**SERPING1, Serpin family G member 1, Canis lupus**

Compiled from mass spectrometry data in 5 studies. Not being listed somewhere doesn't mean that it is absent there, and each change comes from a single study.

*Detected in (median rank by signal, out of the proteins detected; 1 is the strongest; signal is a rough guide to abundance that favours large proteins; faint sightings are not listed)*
• cerebrospinal fluid — no. 21 of 1000 (1 study)
• blood plasma — no. 55 of 220 (1 study)
• mammary tumor — no. 1000 of 2000 (1 study)

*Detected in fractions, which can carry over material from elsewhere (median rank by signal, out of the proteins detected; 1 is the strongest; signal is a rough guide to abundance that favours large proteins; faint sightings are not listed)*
• cerebrospinal fluid, SEC fraction 5 — no. 25 of 1200 (1 study)
• cerebrospinal fluid, depleted of abundant proteins — no. 28 of 1100 (1 study)
• cerebrospinal fluid, extracellular vesicles — no. 40 of 1300 (1 study)
• cerebrospinal fluid, SEC fraction 4 — no. 43 of 1100 (1 study)
• blood serum, depleted of abundant proteins — no. 25 of 370 (1 study)
• adipose-derived mesenchymal stem cells, culture medium — no. 230 of 770 (1 study)

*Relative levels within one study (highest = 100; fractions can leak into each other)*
• fractions of cerebrospinal fluid: whole 100, depleted of abundant proteins 63, SEC fraction 5 56, SEC fraction 4 34, down to extracellular vesicles 29

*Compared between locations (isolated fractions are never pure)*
• SEC fraction 3 (EV-enriched) vs intact CSF — pooled cerebrospinal fluid from dogs — 3.4× lower (n=3)
• SEC fraction 3 vs SEC fraction 5 — pooled cerebrospinal fluid from dogs — 2.5× lower (n=3)